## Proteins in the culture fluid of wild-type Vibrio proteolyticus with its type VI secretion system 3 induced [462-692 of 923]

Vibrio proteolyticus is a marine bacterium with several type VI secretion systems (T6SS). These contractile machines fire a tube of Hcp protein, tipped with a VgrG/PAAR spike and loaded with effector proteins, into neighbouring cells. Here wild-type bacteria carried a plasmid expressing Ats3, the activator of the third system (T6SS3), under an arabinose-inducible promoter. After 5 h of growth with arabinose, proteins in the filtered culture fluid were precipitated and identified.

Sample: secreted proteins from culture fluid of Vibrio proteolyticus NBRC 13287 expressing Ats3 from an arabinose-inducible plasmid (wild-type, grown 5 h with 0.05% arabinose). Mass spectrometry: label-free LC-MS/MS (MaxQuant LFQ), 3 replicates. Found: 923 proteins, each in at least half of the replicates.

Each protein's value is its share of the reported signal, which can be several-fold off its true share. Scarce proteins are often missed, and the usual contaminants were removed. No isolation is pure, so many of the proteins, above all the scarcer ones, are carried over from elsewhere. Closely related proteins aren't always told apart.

Oxoglutarate dehydrogenase (succinyl-transferring) (sucA) [U3BGK6]: 0.02%; MarR family transcriptional regulator (VPR01S_01_03740) [U2ZVY0]: 0.02%; 30S ribosomal protein S21 (rpsU) [U3A7S5]: 0.02%; Methyltransferase (VPR01S_06_00640) [U3A117]: 0.02%; Exoribonuclease 2 (rnb) [U3A0Y9]: 0.02%; DNA-directed RNA polymerase subunit omega (rpoZ) [U2ZZX9]: 0.02%; Flagellar basal-body protein (VPR01S_10_00230) [U3A3D1]: 0.02%; Phosphoribosylformylglycinamidine synthase (purL) [U3A5R3]: 0.02%; Ribonuclease E (rne) [U3B917]: 0.02%; Uridine kinase (udk) [U2ZWQ9]: 0.02%; Integration host factor subunit beta (ihfB) [U2ZY51]: 0.02%; 2-dehydro-3-deoxy-phosphogluconate aldolase (eda) [U3A3Z5]: 0.019%; Chemotaxis protein CheW (cheW) [U2ZWU9]: 0.019%.
Thiamine-binding periplasmic protein (thiB) [U3B9F1]: 0.019%; Ribosome-binding ATPase YchF (ychF) [U3BIQ2]: 0.019%; GMP reductase (guaC) [U3BJP8]: 0.019%; Uncharacterized protein (VPR01S_11_01400) [U2ZK55]: 0.019%; Arsenate reductase (VPR01S_03_03020) [U2ZZ81]: 0.019%; Putative two-component response regulator (VPR01S_07_00980) [U3BBZ9]: 0.019%; Probable Fe(2+)-trafficking protein (VPR01S_04_00220) [U3BID0]: 0.019%; Uncharacterized protein (VPR01S_22_00170) [U3A5P4]: 0.019%; Chaperone SurA (surA) [U3A5A7]: 0.019%; Putative peptide ABC transporter substrate-binding protein (VPR01S_09_01120) [U3A318]: 0.019%; DNA topoisomerase 1 (topA) [U2ZEC0]: 0.019%; Methionine--tRNA ligase (metG) [U3BGM5]: 0.019%; Threonine--tRNA ligase (thrS) [U2ZL68]: 0.019%.
Putative L,D-transpeptidase (VPR01S_12_00690) [U3A3J0]: 0.018%; Putative alkyl/aryl-sulfatase (VPR01S_23_00040) [U3BRE2]: 0.018%; Cytochrome c domain-containing protein (VPR01S_10_00520) [U2ZJE5]: 0.018%; DUF3069 domain-containing protein (VPR01S_07_00890) [U3A0S6]: 0.018%; 1-pyrroline-5-carboxylate dehydrogenase (VPR01S_12_01180) [U3BF43]: 0.018%; UPF0263 protein VPR01S_08_00930 (VPR01S_08_00930) [U2ZIF0]: 0.018%, found in 2 of 3; GatB/YqeY domain-containing protein (VPR01S_28_00360) [U2ZNQ5]: 0.018%; Peptidase M14 family protein (VPR01S_06_00980) [U2ZHB2]: 0.018%; ATP-dependent protease ATPase subunit HslU (hslU) [U2ZFT5]: 0.018%; DUF406 family protein (VPR01S_05_01490) [U3BAP5]: 0.017%; DUF2797 domain-containing protein (VPR01S_01_04140) [U2ZW20]: 0.017%; Glycerophosphoryl diester phosphodiesterase (glpQ) [U2ZKT8]: 0.017%; Dihydroxy-acid dehydratase (ilvD) [U3BR87]: 0.017%.
GTPase Der (der) [U3BG17]: 0.017%; ATP synthase subunit beta (atpD) [U3BRC6]: 0.017%; Pyridoxine 5-phosphate synthase (pdxJ) [U3A5H6]: 0.017%; Alanine--tRNA ligase (alaS) [U3BST6]: 0.017%; Glutathione synthetase (gshB) [U3BIB4]: 0.017%; Thiol:disulfide interchange protein (dsbA) [U2ZMM5]: 0.017%; 4-hydroxy-tetrahydrodipicolinate reductase (dapB) [U2ZJS3]: 0.017%; tRNA-specific 2-thiouridylase MnmA (mnmA) [U2ZYD1]: 0.017%; Hemerythrin domain-containing protein (VPR01S_10_01910) [U3A2T5]: 0.017%; Acetyl-coenzyme A carboxylase carboxyl transferase subunit alpha (accA) [U3BMQ7]: 0.017%; Acetyl-CoA acetyltransferase AtoB (atoB) [U2ZGJ3]: 0.017%; Nucleoside diphosphate kinase regulator (rnk) [U3BRF2]: 0.017%; Putative ABC transporter substrate-binding protein (VPR01S_11_00010) [U3BN53]: 0.017%.
Neutral metalloproteinase (VPR01S_23_00280) [U2ZMU6]: 0.016%; Putative acyl-CoA dehydrogenase (VPR01S_05_00840) [U3BAG0]: 0.016%; ATP-dependent zinc metalloprotease FtsH (ftsH) [U2ZIY2]: 0.016%; Tail-specific protease (prc) [U2ZC15]: 0.016%; Amidophosphoribosyltransferase (purF) [U2ZXS2]: 0.016%; Negative modulator of initiation of replication (seqA) [U3B7P9]: 0.016%; NH(3)-dependent NAD(+) synthetase (nadE) [U3BFK9]: 0.016%; 3-hydroxyisobutyrate dehydrogenase (mmsB) [U2ZGI7]: 0.015%; Pyruvate dehydrogenase E1 component subunit beta (pdhB) [U3BJE8]: 0.015%; Uncharacterized protein (VPR01S_18_00570) [U3BG39]: 0.015%; DNA-binding protein Fis (fis) [U2ZN99]: 0.015%; Peptidoglycan-associated protein (pal) [U2ZXB3]: 0.015%; N-succinylglutamate 5-semialdehyde dehydrogenase (astD) [U3B9L5]: 0.015%.
UPF0234 protein VPR01S_01_00120 (VPR01S_01_00120) [U3B5V4]: 0.015%; DNA gyrase subunit B (gyrB) [U3BHC0]: 0.015%; Aspartate carbamoyltransferase (pyrB) [U3A6E3]: 0.015%; 50S ribosomal protein L20 (rplT) [U3BPM0]: 0.015%; Threonine synthase (thrC) [U3A2X4]: 0.015%; Putative porphyrinogen oxidase (VPR01S_03_02850) [U2ZY80]: 0.015%; Probable transcriptional regulatory protein VPR01S_03_00010 (VPR01S_03_00010) [U3BHD4]: 0.015%; Diaminopimelate decarboxylase (lysA) [U3A636]: 0.015%; Putative lipase (VPR01S_05_00350) [U2ZZ79]: 0.015%; Chemotactic signal transduction response regulator CheY (cheY) [U3B7S3]: 0.015%; Tas protein (tas) [U3A2U8]: 0.015%; Translocation and assembly module TamB C-terminal domain-containing protein (VPR01S_04_00550) [U2ZYE2]: 0.014%; Porphobilinogen deaminase (hemC) [U2ZN01]: 0.014%.
DUF2066 domain-containing protein (VPR01S_03_03050) [U2ZY94]: 0.014%; YicC family protein (VPR01S_04_02310) [U2ZG10]: 0.014%; Endolytic peptidoglycan transglycosylase RlpA (rlpA) [U3B7C9]: 0.014%; Saccharopine dehydrogenase (VPR01S_08_00580) [U2ZID3]: 0.014%; Mannose-6-phosphate isomerase (manA) [U2ZGT3]: 0.014%; 1,4-alpha-glucan branching enzyme GlgB (glgB) [U3A4X5]: 0.014%; ATP-dependent 6-phosphofructokinase (pfkA) [U3A6G0]: 0.014%; Putative RNA-binding protein (VPR01S_09_00980) [U3BM81]: 0.014%; Protein translocase subunit SecA (secA) [U3BR60]: 0.014%; Lipoyl synthase (lipA) [U2ZWD8]: 0.014%; GAF domain-containing protein (VPR01S_01_00220) [U3B5W2]: 0.014%; Protein-glutamate methylesterase/protein-glutamine glutaminase (cheB) [U2ZXT7]: 0.014%; Outer membrane protein TolC (tolC) [U3BH33]: 0.014%.
ADP-L-glycero-D-manno-heptose-6-epimerase (hldD) [U3BIW9]: 0.014%; Asparagine synthase B (asnB) [U2ZXJ9]: 0.014%; tRNA-modifying protein YgfZ (VPR01S_21_00220) [U3A6I5]: 0.013%; Outer membrane protein assembly factor BamC (bamC) [U3B997]: 0.013%; Leucine-responsive regulatory protein (lrp) [U3B8K1]: 0.013%; Uncharacterized protein (VPR01S_15_00030) [U2ZL64]: 0.013%; Signal recognition particle protein (ffh) [U3BDH5]: 0.013%; Phosphoribosylaminoimidazole-succinocarboxamide synthase (purC) [U3A2B5]: 0.013%; Pantothenate synthetase (panC) [U2ZJ31]: 0.013%; Cytidylate kinase (cmk) [U2ZX64]: 0.013%; 3-methyl-2-oxobutanoate hydroxymethyltransferase (panB) [U3A247]: 0.013%; Pseudouridine synthase (rluB) [U2ZX14]: 0.013%; Putative oxidoreductase (VPR01S_03_01900) [U2ZXY1]: 0.013%.
Big-1 domain-containing protein (VPR01S_20_00450) [U3A5A0]: 0.013%; Lon protease (lon) [U2ZE85]: 0.013%; Putative oxidoreductase (VPR01S_13_01220) [U3A541]: 0.013%; Uncharacterized protein (VPR01S_39_00030) [U3A784]: 0.013%; Trimethylamine-N-oxide reductase (torZ) [U3BSN4]: 0.013%; Pullulanase (VPR01S_01_01490) [U2ZCF5]: 0.013%; Phosphohistidine phosphatase (sixA) [U3B7R9]: 0.013%; Fumarate reductase flavoprotein subunit (frdA) [U2ZZM3]: 0.012%; BolA protein (bolA) [U3A2K8]: 0.012%; UPF0304 protein VPR01S_03_00530 (VPR01S_03_00530) [U3B8H3]: 0.012%; Succinylglutamate desuccinylase (astE) [U3BLS6]: 0.012%; Periplasmic serine endoprotease DegP-like (degQ) [U3A6M0]: 0.012%; Glycerol-3-phosphate dehydrogenase (glpD) [U3A3N4]: 0.012%.
Glutamate--cysteine ligase (gshA) [U3BDI0]: 0.012%; Ribulose-phosphate 3-epimerase (rpe) [U2ZFQ9]: 0.012%; Putative oxidoreductase (VPR01S_08_00810) [U3BCK1]: 0.012%, found in 2 of 3; Putative thioredoxin (VPR01S_02_00370) [U2ZDK8]: 0.012%; Phosphoserine aminotransferase (serC) [U3B752]: 0.012%; MalM protein (malM) [U3A2V5]: 0.012%; 3(2),5-bisphosphate nucleotidase CysQ (cysQ) [U3BJ52]: 0.012%; Beta protein (VPR01S_25_00760) [U3A7B7]: 0.012%; Peptidoglycan hydrolase FlgJ (flgJ) [U2ZJA3]: 0.012%; Putative heme/hemoglobin receptor (VPR01S_07_01100) [U2ZI45]: 0.012%; S-adenosylmethionine:tRNA ribosyltransferase-isomerase (queA) [U3BDX9]: 0.012%; Choline ABC transporter substrate-binding protein (choX) [U3A167]: 0.012%; Lipoprotein (VPR01S_02_02400) [U3B817]: 0.012%.
Metal-dependent carboxypeptidase (VPR01S_01_02530) [U2ZVL8]: 0.012%; Transcription antitermination protein NusB (nusB) [U3A2I0]: 0.012%; Lipopolysaccharide export system protein LptA (lptA) [U2ZZB5]: 0.012%; Putative aminotransferase (VPR01S_20_00920) [U3A6G5]: 0.012%; Putative alcohol dehydrogenase (VPR01S_06_00770) [U3A049]: 0.012%; Magnesium/cobalt efflux protein CorC (corC) [U3B7E1]: 0.011%; Outer membrane protein assembly factor BamA (bamA) [U2ZJF4]: 0.011%; Chaperone protein HscA homolog (hscA) [U2ZJK4]: 0.011%; Putative aldolase (VPR01S_19_00280) [U2ZLV8]: 0.011%; Peptidase M20 family protein (VPR01S_11_00490) [U2ZJW4]: 0.011%; MliC domain-containing protein (VPR01S_18_01170) [U3A4T6]: 0.011%; DNA polymerase I (polA) [U2ZNJ4]: 0.011%; Putative NADPH-dependent oxidoreductase (VPR01S_02_01170) [U2ZDV1]: 0.011%.
D-alanine--D-alanine ligase (ddl) [U3A1W6]: 0.011%; PEGA domain-containing protein (VPR01S_12_01210) [U3A4S3]: 0.011%; Ribosomal silencing factor RsfS (rsfS) [U3BGE6]: 0.011%; UDP-glucose 6-dehydrogenase (ugd) [U3B9V1]: 0.011%; Putative TRAP transporter substrate-binding protein (VPR01S_02_02630) [U2ZY38]: 0.011%; DNA repair protein (VPR01S_11_01370) [U3BNI5]: 0.011%; Type VI secretion system family protein (VPR01S_06_00180) [U2ZH37]: 0.011%; DUF1315 domain-containing protein (VPR01S_02_02070) [U2ZE19]: 0.011%; Chitoporin (chiP) [U2ZDK1]: 0.011%; 30S ribosomal protein S15 (rpsO) [U3A2W6]: 0.011%; Electron transfer flavoprotein alpha subunit (etfA) [U2ZZB9]: 0.01%; OmpA-like domain-containing protein (VPR01S_06_00070) [U2ZZY6]: 0.01%; Periplasmic nitrate reductase (napA) [U3BL59]: 0.01%.
Nicotinate-nucleotide diphosphorylase (carboxylating) (nadC) [U3A370]: 0.01%; Murein hydrolase activator NlpD (nlpD) [U3A6S6]: 0.01%; D-glucuronyl C5-epimerase C-terminal domain-containing protein (VPR01S_04_01870) [U2ZZQ3]: 0.01%; UPF0307 protein VPR01S_04_00460 (VPR01S_04_00460) [U2ZFH2]: 0.01%; tRNA pseudouridine synthase B (truB) [U3BM72]: 0.01%, found in 2 of 3; UPF0246 protein VPR01S_10_01880 (VPR01S_10_01880) [U3A3R8]: 0.01%; Argininosuccinate synthase (argG) [U2ZFS3]: 0.01%; L-serine dehydratase (sdaA) [U2ZW05]: 0.01%; Putative hydrolase (VPR01S_25_00180) [U3BRN1]: 0.0099%; Large ribosomal RNA subunit accumulation protein YceD (VPR01S_03_02160) [U2ZF70]: 0.0098%; DUF3549 domain-containing protein (VPR01S_18_00930) [U2ZLQ4]: 0.0098%; tRNA-2-methylthio-N(6)-dimethylallyladenosine synthase (miaB) [U2ZXF5]: 0.0097%; Ferritin (ftnA) [U3A7N2]: 0.0097%.
Pyridoxal phosphate homeostasis protein (VPR01S_04_00110) [U2ZZ94]: 0.0097%; AMP nucleosidase (VPR01S_18_01070) [U3A4S4]: 0.0096%; Putative cyclohexadienyl dehydratase (VPR01S_22_00730) [U3A6X4]: 0.0095%; Branched-chain-amino-acid aminotransferase (ilvE) [U3A6S7]: 0.0095%; tRNA-cytidine(32) 2-sulfurtransferase (ttcA) [U2ZC52]: 0.0095%; Peptidase U32 family protein (VPR01S_18_00050) [U3BPY2]: 0.0095%; Soluble pyridine nucleotide transhydrogenase (sthA) [U3BRS1]: 0.0094%; UPF0227 protein VPR01S_03_00710 (VPR01S_03_00710) [U2ZYI7]: 0.0094%; Lipoprotein (VPR01S_31_00160) [U3A715]: 0.0094%; Putative LysR family transcriptional regulator (VPR01S_18_01020) [U3A4R9]: 0.0093%; Guanylate kinase (gmk) [U2ZG36]: 0.0093%; Putative hydrolase (VPR01S_28_00390) [U3BIB8]: 0.0093%; Erythronate-4-phosphate dehydrogenase (pdxB) [U3B7Q6]: 0.0092%.
Uncharacterized protein (VPR01S_11_00210) [U3BN73]: 0.0092%; Ribonucleoside-diphosphate reductase (nrdA) [U3BLJ5]: 0.0092%; Putative 5-carboxymethyl-2-hydroxymuconate isomerase (VPR01S_26_00560) [U3BS37]: 0.0092%; Hcp1 family type VI secretion system effector (VPR01S_08_01900) [U3A2N2]: 0.0091%; Flavodoxin (fldB) [U3A265]: 0.009%; Carboxynorspermidine/carboxyspermidine decarboxylase (nspC) [U3A2A4]: 0.0089%; STAS/SEC14 domain-containing protein (VPR01S_11_01830) [U3BEP5]: 0.0089%; Putative membrane-bound lytic murein transglycosylase (VPR01S_02_02240) [U3BGZ6]: 0.0088%, found in 2 of 3; tRNA uridine 5-carboxymethylaminomethyl modification enzyme MnmG (mnmG) [U3A6V9]: 0.0087%; UDP-3-O-acylglucosamine N-acyltransferase (lpxD) [U3BDR1]: 0.0086%; Orotate phosphoribosyltransferase (pyrE) [U3B9X4]: 0.0086%; tRNA uridine(34) hydroxylase (trhO) [U3BNF0]: 0.0085%; ATP phosphoribosyltransferase (hisG) [U2ZEG7]: 0.0085%.
Electron transfer flavoprotein beta subunit (etfB) [U2ZGH4]: 0.0084%, found in 2 of 3; UPF0301 protein VPR01S_04_00080 (VPR01S_04_00080) [U3B9B4]: 0.0084%; Iron-binding protein IscA (iscA) [U3BMX2]: 0.0084%, found in 2 of 3; Card1 endonuclease domain-containing protein (VPR01S_03_00780) [U3B8J8]: 0.0084%; Multiphosphoryl transfer protein (fruB) [U3A1R5]: 0.0084%; 2-methylisocitrate lyase (prpB) [U3BLX4]: 0.0083%; 4-hydroxy-3-methylbut-2-en-1-yl diphosphate synthase (flavodoxin) (ispG) [U3A4K1]: 0.0083%; Phospho-2-dehydro-3-deoxyheptonate aldolase (aroH) [U2ZUW7]: 0.0083%, found in 2 of 3; JmjC domain-containing protein (VPR01S_03_00400) [U2ZEK0]: 0.0083%; 1,4-dihydroxy-2-naphthoyl-CoA synthase (menB) [U2ZF03]: 0.0083%; tRNA (guanine-N(7)-)-methyltransferase (trmB) [U2ZFF5]: 0.0081%; PBPb domain-containing protein (VPR01S_11_01770) [U3BNM8]: 0.0081%; Carbonic anhydrase (can) [U3A253]: 0.008%.
Outer membrane protein beta-barrel domain-containing protein (VPR01S_03_02010) [U2ZF33]: 0.008%; dITP/XTP pyrophosphatase (VPR01S_04_00160) [U2ZZ98]: 0.008%; Thioredoxin peroxidase (bcp) [U2ZZ78]: 0.0079%; Bifunctional chorismate mutase/prephenate dehydratase (pheA) [U3BLZ5]: 0.0079%; Uncharacterized protein (VPR01S_15_00520) [U3BFQ4]: 0.0078%; UvrABC system protein A (uvrA) [U3A5D8]: 0.0078%; Putative phenazine biosynthesis protein (VPR01S_13_00570) [U3BPC8]: 0.0078%; Ribosomal RNA small subunit methyltransferase H (rsmH) [U3BR47]: 0.0078%; Enoyl-CoA hydratase/isomerase family protein (VPR01S_05_00820) [U3A0D0]: 0.0077%; Putative oxidoreductase (VPR01S_09_01770) [U3A3A2]: 0.0077%; Putative peptide ABC transporter substrate-binding protein (VPR01S_05_01290) [U3BAM7]: 0.0076%; D-ribose pyranase (rbsD) [U2ZKU7]: 0.0075%; Aconitate hydratase (VPR01S_08_01980) [U3A1P3]: 0.0075%.
N-acetyl-D-glucosamine kinase (nagK) [U3B662]: 0.0074%; UPF0250 protein VPR01S_02_00080 (VPR01S_02_00080) [U2ZXD6]: 0.0074%; Succinyl-diaminopimelate desuccinylase (dapE) [U2ZFC9]: 0.0074%; Lipoprotein (VPR01S_11_00350) [U3A3W3]: 0.0074%; tRNA (cytidine/uridine-2-O-)-methyltransferase TrmJ (trmJ) [U3A3L8]: 0.0074%, found in 2 of 3; LPS-assembly lipoprotein LptE (lptE) [U2ZWF1]: 0.0073%; DNA ligase (ligA) [U2ZWG9]: 0.0073%; Lipoprotein (VPR01S_25_00160) [U2ZN13]: 0.0073%; Thymidine phosphorylase (deoA) [U2ZJQ5]: 0.0073%; Molybdenum cofactor biosynthesis protein B (moaB) [U3B7N1]: 0.0073%.